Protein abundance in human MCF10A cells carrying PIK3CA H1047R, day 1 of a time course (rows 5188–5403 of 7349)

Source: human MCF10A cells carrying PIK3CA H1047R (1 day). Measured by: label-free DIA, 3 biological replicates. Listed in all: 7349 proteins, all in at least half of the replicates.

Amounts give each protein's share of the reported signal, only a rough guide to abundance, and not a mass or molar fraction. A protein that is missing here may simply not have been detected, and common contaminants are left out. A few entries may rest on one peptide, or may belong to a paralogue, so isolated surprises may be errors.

5188. MBP, Myelin basic protein [P02686]  3.7 ppm
5189. UBE2F, NEDD8-conjugating enzyme UBE2F [Q969M7]  3.7 ppm
5190. POSTN, Periostin [Q15063]  3.7 ppm
5191. DNAJC21, DnaJ homolog subfamily C member 21 [Q5F1R6]  3.7 ppm
5192. PKMYT1, Membrane-associated tyrosine- and threonine-specific cdc2-inhibitory kinase [Q99640]  3.7 ppm
5193. RASSF7, Ras association domain-containing protein 7 [Q02833]  3.7 ppm
5194. POU2F1, POU domain, class 2, transcription factor 1 [P14859]  3.7 ppm
5195. POF1B, Protein POF1B [Q8WVV4]  3.7 ppm
5196. GK, Glycerol kinase [P32189]  3.7 ppm
5197. RNF149, E3 ubiquitin-protein ligase RNF149 [Q8NC42]  3.7 ppm
5198. AURKAIP1, Small ribosomal subunit protein mS38 [Q9NWT8]  3.7 ppm
5199. USP13, Ubiquitin carboxyl-terminal hydrolase 13 [Q92995]  3.7 ppm
5200. CNBP, CCHC-type zinc finger nucleic acid binding protein [P62633]  3.7 ppm
5201. CBX4, E3 SUMO-protein ligase CBX4 [O00257]  3.7 ppm
5202. WDFY1, WD repeat and FYVE domain-containing protein 1 [Q8IWB7]  3.7 ppm
5203. FAIM, Fas apoptotic inhibitory molecule 1 [Q9NVQ4]  3.7 ppm
5204. DNAAF2, Protein kintoun [Q9NVR5]  3.7 ppm
5205. JAK1, Tyrosine-protein kinase JAK1 [P23458]  3.6 ppm
5206. CYB561D2, Transmembrane reductase CYB561D2 [O14569]  3.6 ppm
5207. USP22, Ubiquitin carboxyl-terminal hydrolase 22 [Q9UPT9]  3.6 ppm
5208. POLA2, DNA polymerase alpha subunit B [Q14181]  3.6 ppm
5209. ADRA2B, Alpha-2B adrenergic receptor [P18089]  3.6 ppm, detected in 2 of 3
5210. KDM5B, Lysine-specific demethylase 5B [Q9UGL1]  3.6 ppm
5211. TMEM245, Transmembrane protein 245 [Q9H330]  3.6 ppm
5212. ARL15, ADP-ribosylation factor-like protein 15 [Q9NXU5]  3.6 ppm
5213. KCNN4, Intermediate conductance calcium-activated potassium channel protein 4 [O15554]  3.6 ppm
5214. UBR3, E3 ubiquitin-protein ligase UBR3 [Q6ZT12]  3.6 ppm
5215. POMK, Protein O-mannose kinase [Q9H5K3]  3.6 ppm
5216. SS18, Protein SSXT [Q15532]  3.6 ppm
5217. AKTIP, AKT-interacting protein [Q9H8T0]  3.6 ppm
5218. CYBC1, Cytochrome b-245 chaperone 1 [Q9BQA9]  3.6 ppm
5219. SAMD4A, Protein Smaug homolog 1 [Q9UPU9]  3.6 ppm
5220. CNOT4, CCR4-NOT transcription complex subunit 4 [O95628]  3.6 ppm
5221. TMEM258, Dolichyl-diphosphooligosaccharide--protein glycosyltransferase subunit TMEM258 [P61165]  3.6 ppm
5222. GABARAP, Gamma-aminobutyric acid receptor-associated protein [O95166]  3.6 ppm
5223. ARPIN, Arpin [Q7Z6K5]  3.6 ppm
5224. LCMT2, tRNA wybutosine-synthesizing protein 4 [O60294]  3.6 ppm
5225. NIPBL, Nipped-B-like protein [Q6KC79]  3.6 ppm
5226. C17orf75, Protein Njmu-R1 [Q9HAS0]  3.6 ppm
5227. POP4, Ribonuclease P protein subunit p29 [O95707]  3.6 ppm
5228. CDC42EP4, Cdc42 effector protein 4 [Q9H3Q1]  3.6 ppm
5229. MAP3K4, Mitogen-activated protein kinase kinase kinase 4 [Q9Y6R4]  3.6 ppm
5230. GDAP2, Ganglioside-induced differentiation-associated protein 2 [Q9NXN4]  3.6 ppm
5231. KIDINS220, Kinase D-interacting substrate of 220 kDa [Q9ULH0]  3.6 ppm
5232. GDAP1, Ganglioside-induced differentiation-associated protein 1 [Q8TB36]  3.6 ppm
5233. CNPY3, Protein canopy homolog 3 [Q9BT09]  3.6 ppm
5234. PGBD4, PiggyBac transposable element-derived protein 4 [Q96DM1]  3.6 ppm
5235. GEMIN2, Gem-associated protein 2 [A0A3B3IU42]  3.6 ppm
5236. TIMM22, Mitochondrial import inner membrane translocase subunit Tim22 [Q9Y584]  3.5 ppm
5237. FYCO1, FYVE and coiled-coil domain-containing protein 1 [Q9BQS8]  3.5 ppm
5238. PARL, Presenilin-associated rhomboid-like protein, mitochondrial [Q9H300]  3.5 ppm
5239. OCLN, Occludin [Q16625]  3.5 ppm
5240. VMA22, Vacuolar ATPase assembly protein VMA22 [Q96NT0]  3.5 ppm
5241. ZMYM4, Zinc finger MYM-type protein 4 [Q5VZL5]  3.5 ppm
5242. NDUFV3, NADH dehydrogenase [ubiquinone] flavoprotein 3, mitochondrial [P56181]  3.5 ppm
5243. BET1, BET1 homolog [O15155]  3.5 ppm
5244. ASF1B, Histone chaperone ASF1B [Q9NVP2]  3.5 ppm
5245. FRMD6, FERM domain-containing protein 6 [Q96NE9]  3.5 ppm
5246. DCAF5, DDB1- and CUL4-associated factor 5 [Q96JK2]  3.5 ppm
5247. EPG5, Ectopic P granules protein 5 homolog [Q9HCE0]  3.5 ppm
5248. TCHHL1, Trichohyalin-like protein 1 [Q5QJ38]  3.5 ppm
5249. IVNS1ABP, Influenza virus NS1A-binding protein [Q9Y6Y0]  3.5 ppm
5250. BOLA1, BolA-like protein 1 [Q9Y3E2]  3.5 ppm
5251. WDR47, WD repeat-containing protein 47 [O94967]  3.5 ppm
5252. MGMT, Methylated-DNA--protein-cysteine methyltransferase [P16455]  3.5 ppm
5253. FAAH, Fatty-acid amide hydrolase 1 [O00519]  3.5 ppm
5254. BPHL, Serine hydrolase BPHL [Q86WA6]  3.5 ppm
5255. SLC35F2, Solute carrier family 35 member F2 [Q8IXU6]  3.5 ppm
5256. SIRT2, NAD-dependent protein deacetylase sirtuin-2 [Q8IXJ6]  3.5 ppm
5257. CHST14, Carbohydrate sulfotransferase 14 [Q8NCH0]  3.5 ppm
5258. GSDMA, Gasdermin-A [Q96QA5]  3.5 ppm
5259. CDC42EP2, Cdc42 effector protein 2 [O14613]  3.5 ppm
5260. SIPA1L3, Signal-induced proliferation-associated 1-like protein 3 [O60292]  3.5 ppm
5261. PIAS4, E3 SUMO-protein ligase PIAS4 [Q8N2W9]  3.5 ppm
5262. TXNDC15, Thioredoxin domain-containing protein 15 [Q96J42]  3.5 ppm
5263. ARID1B, AT-rich interactive domain-containing protein 1B [Q8NFD5]  3.5 ppm
5264. APTX, Aprataxin [Q7Z2E3]  3.5 ppm
5265. COQ3, Ubiquinone biosynthesis O-methyltransferase, mitochondrial [Q9NZJ6]  3.4 ppm
5266. NFKBIB, NF-kappa-B inhibitor beta [Q15653]  3.4 ppm
5267. NCOR1, Nuclear receptor corepressor 1 [O75376]  3.4 ppm
5268. LRRC8D, Volume-regulated anion channel subunit LRRC8D [Q7L1W4]  3.4 ppm
5269. MICU1, Calcium uptake protein 1, mitochondrial [Q9BPX6]  3.4 ppm
5270. RNASEH2B, Ribonuclease H2 subunit B [Q5TBB1]  3.4 ppm
5271. TRIM5, Tripartite motif-containing protein 5 [Q9C035]  3.4 ppm
5272. SLC9A6, Sodium/hydrogen exchanger 6 [Q92581]  3.4 ppm
5273. MECR, Enoyl-[acyl-carrier-protein] reductase, mitochondrial [Q9BV79]  3.4 ppm
5274. CCDC88A, Girdin [Q3V6T2]  3.4 ppm
5275. SMAD4, Mothers against decapentaplegic homolog 4 [Q13485]  3.4 ppm
5276. MOB1A, MOB kinase activator 1A [Q9H8S9]  3.4 ppm
5277. EPN3, Epsin-3 [Q9H201]  3.4 ppm
5278. DTD2, D-aminoacyl-tRNA deacylase 2 [Q96FN9]  3.4 ppm
5279. ICA1, Islet cell autoantigen 1 [Q05084]  3.4 ppm
5280. FCHSD1, F-BAR and double SH3 domains protein 1 [Q86WN1]  3.4 ppm
5281. GPR180, Integral membrane protein GPR180 [Q86V85]  3.4 ppm
5282. FBXW11, F-box/WD repeat-containing protein 11 [Q9UKB1]  3.4 ppm
5283. REL, Proto-oncogene c-Rel [Q04864]  3.4 ppm
5284. PIP4P1, Type 1 phosphatidylinositol 4,5-bisphosphate 4-phosphatase [Q86T03]  3.4 ppm
5285. E2F4, Transcription factor E2F4 [Q16254]  3.4 ppm
5286. MGRN1, E3 ubiquitin-protein ligase MGRN1 [O60291]  3.4 ppm
5287. ACAD8, Isobutyryl-CoA dehydrogenase, mitochondrial [Q9UKU7]  3.4 ppm
5288. SLC7A11, Cystine/glutamate transporter [Q9UPY5]  3.4 ppm
5289. TMEM41B, Transmembrane protein 41B [Q5BJD5]  3.4 ppm
5290. FOXK2, Forkhead box protein K2 [Q01167]  3.4 ppm
5291. SLC27A1, Long-chain fatty acid transport protein 1 [Q6PCB7]  3.4 ppm
5292. CLU, Clusterin [P10909]  3.4 ppm
5293. PEX3, Peroxisomal biogenesis factor 3 [P56589]  3.4 ppm
5294. PPP1R21, Protein phosphatase 1 regulatory subunit 21 [Q6ZMI0]  3.4 ppm
5295. TMEM38B, Trimeric intracellular cation channel type B [Q9NVV0]  3.4 ppm
5296. SMAGP, Small cell adhesion glycoprotein [Q0VAQ4]  3.4 ppm
5297. FAM25A/FAM25C/FAM25G, Protein FAM25A [B3EWG3]  3.4 ppm
5298. NMI, N-myc-interactor [Q13287]  3.4 ppm
5299. GPAT4, Glycerol-3-phosphate acyltransferase 4 [Q86UL3]  3.4 ppm
5300. WLS, Protein wntless homolog [Q5T9L3]  3.4 ppm
5301. HPGD, 15-hydroxyprostaglandin dehydrogenase [NAD(+)] [P15428]  3.4 ppm
5302. TMT1A, Thiol S-methyltransferase TMT1A [Q9H8H3]  3.4 ppm
5303. SMARCA2, SWI/SNF-related matrix-associated actin-dependent regulator of chromatin subfamily A member 2 [P51531]  3.4 ppm
5304. PARP9, Protein mono-ADP-ribosyltransferase PARP9 [Q8IXQ6]  3.4 ppm
5305. DPP8, Dipeptidyl peptidase 8 [Q6V1X1]  3.3 ppm
5306. NUDT12, NAD-capped RNA hydrolase NUDT12 [Q9BQG2]  3.3 ppm
5307. CD55, Complement decay-accelerating factor [P08174]  3.3 ppm
5308. KIAA1191, Putative monooxygenase p33MONOX [Q96A73]  3.3 ppm
5309. UBE2J1, Ubiquitin-conjugating enzyme E2 J1 [Q9Y385]  3.3 ppm
5310. PTPRA, Receptor-type tyrosine-protein phosphatase alpha [P18433]  3.3 ppm
5311. DNAJB2, DnaJ homolog subfamily B member 2 [P25686]  3.3 ppm
5312. MED11, Mediator of RNA polymerase II transcription subunit 11 [Q9P086]  3.3 ppm
5313. BRAP, BRCA1-associated protein [Q7Z569]  3.3 ppm
5314. CD320, CD320 antigen [Q9NPF0]  3.3 ppm
5315. NAT1, Arylamine N-acetyltransferase 1 [P18440]  3.3 ppm
5316. TOP3B, DNA topoisomerase 3-beta-1 [O95985]  3.3 ppm
5317. KIF22, Kinesin-like protein KIF22 [Q14807]  3.3 ppm
5318. HMGXB4, HMG domain-containing protein 4 [Q9UGU5]  3.3 ppm
5319. RAB6D, Ras-related protein Rab-6D [Q53S08]  3.3 ppm
5320. TNK1, Non-receptor tyrosine-protein kinase TNK1 [Q13470]  3.3 ppm
5321. MAPRE2, Microtubule-associated protein RP/EB family member 2 [Q15555]  3.3 ppm
5322. GTF2H3, General transcription factor IIH subunit 3 [Q13889]  3.3 ppm
5323. SPC24, Kinetochore protein Spc24 [Q8NBT2]  3.3 ppm
5324. USP3, Ubiquitin carboxyl-terminal hydrolase 3 [Q9Y6I4]  3.3 ppm
5325. PHACTR4, Phosphatase and actin regulator 4 [Q8IZ21]  3.3 ppm
5326. SYNJ1, Synaptojanin-1 [O43426]  3.3 ppm
5327. EHMT1, Histone-lysine N-methyltransferase EHMT1 [Q9H9B1]  3.3 ppm
5328. CERS6, Ceramide synthase 6 [Q6ZMG9]  3.3 ppm
5329. SUDS3, Sin3 histone deacetylase corepressor complex component SDS3 [Q9H7L9]  3.3 ppm
5330. CSNK1G3, Casein kinase I isoform gamma-3 [Q9Y6M4]  3.3 ppm
5331. NOPCHAP1, NOP protein chaperone 1 [Q8N5I9]  3.3 ppm
5332. SCLY, Selenocysteine lyase [Q96I15]  3.3 ppm
5333. IL1RAP, Interleukin-1 receptor accessory protein [Q9NPH3]  3.3 ppm
5334. TM7SF3, Transmembrane 7 superfamily member 3 [Q9NS93]  3.3 ppm
5335. THEM4, Acyl-coenzyme A thioesterase THEM4 [Q5T1C6]  3.3 ppm
5336. SLC46A1, Proton-coupled folate transporter [Q96NT5]  3.3 ppm
5337. MECP2, Methyl-CpG-binding protein 2 [P51608]  3.2 ppm
5338. ADGRV1, Adhesion G-protein coupled receptor V1 [Q8WXG9]  3.2 ppm
5339. CRTC1, CREB-regulated transcription coactivator 1 [Q6UUV9]  3.2 ppm
5340. MRPL42, Large ribosomal subunit protein mL42 [Q9Y6G3]  3.2 ppm
5341. GPN3, GPN-loop GTPase 3 [Q9UHW5]  3.2 ppm
5342. YIPF2, Protein YIPF2 [Q9BWQ6]  3.2 ppm
5343. AMZ2, Archaemetzincin-2 [Q86W34]  3.2 ppm
5344. TOR4A, Torsin-4A [Q9NXH8]  3.2 ppm
5345. MTHFS, 5-formyltetrahydrofolate cyclo-ligase [P49914]  3.2 ppm
5346. RPS6KB2, Ribosomal protein S6 kinase beta-2 [Q9UBS0]  3.2 ppm
5347. ENOSF1, Mitochondrial enolase superfamily member 1 [Q7L5Y1]  3.2 ppm
5348. MORC3, MORC family CW-type zinc finger protein 3 [Q14149]  3.2 ppm
5349. SMG5, Nonsense-mediated mRNA decay factor SMG5 [Q9UPR3]  3.2 ppm
5350. SAC3D1, SAC3 domain-containing protein 1 [A6NKF1]  3.2 ppm
5351. UBE2D1/UBE2D4, Ubiquitin-conjugating enzyme E2 D1 [P51668]  3.2 ppm
5352. CHCHD4, Mitochondrial intermembrane space import and assembly protein 40 [Q8N4Q1]  3.2 ppm
5353. WRAP53, Telomerase Cajal body protein 1 [Q9BUR4]  3.2 ppm
5354. FAM133B, Protein FAM133B [Q5BKY9]  3.2 ppm
5355. ATP11A, Phospholipid-transporting ATPase IH [P98196]  3.2 ppm
5356. ZBTB8OS, Protein archease [Q8IWT0]  3.2 ppm
5357. PDSS1, All trans-polyprenyl-diphosphate synthase PDSS1 [Q5T2R2]  3.2 ppm
5358. INPP4A, Inositol polyphosphate-4-phosphatase type I A [Q96PE3]  3.2 ppm
5359. CFDP1, Craniofacial development protein 1 [Q9UEE9]  3.2 ppm
5360. RUNDC1, RUN domain-containing protein 1 [Q96C34]  3.1 ppm
5361. IPO13, Importin-13 [O94829]  3.1 ppm
5362. NCK2, Cytoplasmic protein NCK2 [O43639]  3.1 ppm
5363. NCALD, Neurocalcin-delta [P61601]  3.1 ppm
5364. PRKCZ, Protein kinase C zeta type [Q05513]  3.1 ppm
5365. BCAS3, BCAS3 microtubule associated cell migration factor [Q9H6U6]  3.1 ppm
5366. MTARC1, Mitochondrial amidoxime-reducing component 1 [Q5VT66]  3.1 ppm
5367. TAF7, Transcription initiation factor TFIID subunit 7 [Q15545]  3.1 ppm
5368. ADAP1, Arf-GAP with dual PH domain-containing protein 1 [O75689]  3.1 ppm
5369. NHSL1, NHS-like protein 1 [Q5SYE7]  3.1 ppm
5370. SS18L2, SS18-like protein 2 [Q9UHA2]  3.1 ppm
5371. RNASEH1, Ribonuclease H1 [O60930]  3.1 ppm
5372. ST7, Suppressor of tumorigenicity 7 protein [E7EPD9]  3.1 ppm
5373. SUOX, Sulfite oxidase, mitochondrial [P51687]  3.1 ppm
5374. RALGAPA1, Ral GTPase-activating protein subunit alpha-1 [A0A1B0GUI1]  3.1 ppm
5375. ERF, ETS domain-containing transcription factor ERF [P50548]  3.1 ppm
5376. NDUFA1, NADH dehydrogenase [ubiquinone] 1 alpha subcomplex subunit 1 [O15239]  3.1 ppm
5377. CCDC18, Coiled-coil domain-containing protein 18 [Q5T9S5]  3.1 ppm
5378. WDR59, GATOR2 complex protein WDR59 [Q6PJI9]  3.1 ppm
5379. FBXO38, F-box only protein 38 [Q6PIJ6]  3.1 ppm
5380. GSTM4, Glutathione S-transferase Mu 4 [Q03013]  3.1 ppm
5381. ARL6, ADP-ribosylation factor-like protein 6 [Q9H0F7]  3.1 ppm
5382. SEC22A, Vesicle-trafficking protein SEC22a [Q96IW7]  3.1 ppm
5383. CHAF1B, Chromatin assembly factor 1 subunit B [Q13112]  3.1 ppm
5384. DMAC2L, ATP synthase subunit s, mitochondrial [Q99766]  3.1 ppm
5385. GXYLT1, Glucoside xylosyltransferase 1 [Q4G148]  3.1 ppm
5386. RHOC, Rho-related GTP-binding protein RhoC [P08134]  3.1 ppm
5387. RMND5A, E3 ubiquitin-protein transferase RMND5A [Q9H871]  3.1 ppm
5388. FBRSL1, Fibrosin-1-like protein [Q9HCM7]  3.1 ppm
5389. PXMP2, Peroxisomal membrane protein 2 [Q9NR77]  3.1 ppm
5390. SLC6A17, Sodium-dependent neutral amino acid transporter SLC6A17 [Q9H1V8]  3.1 ppm
5391. TSPAN13/TSPAN31, Tetraspanin-13 [O95857]  3.1 ppm
5392. WDR48, WD repeat-containing protein 48 [Q8TAF3]  3.1 ppm
5393. MMP19, Matrix metalloproteinase-19 [Q99542]  3.1 ppm
5394. PEX6, Peroxisomal ATPase PEX6 [Q13608]  3.1 ppm
5395. TSEN15, tRNA-splicing endonuclease subunit Sen15 [Q8WW01]  3 ppm
5396. CLK2, Dual specificity protein kinase CLK2 [P49760]  3 ppm
5397. AIF1L, Allograft inflammatory factor 1-like [Q9BQI0]  3 ppm
5398. MAX, Protein max [P61244]  3 ppm
5399. MED20, Mediator of RNA polymerase II transcription subunit 20 [Q9H944]  3 ppm
5400. C3orf38, Uncharacterized protein C3orf38 [Q5JPI3]  3 ppm
5401. SAA1, Serum amyloid A-1 protein [P0DJI8]  3 ppm
5402. KDM5C, Lysine-specific demethylase 5C [P41229]  3 ppm
5403. MAPT, Microtubule-associated protein tau [P10636]  3 ppm, detected in 2 of 3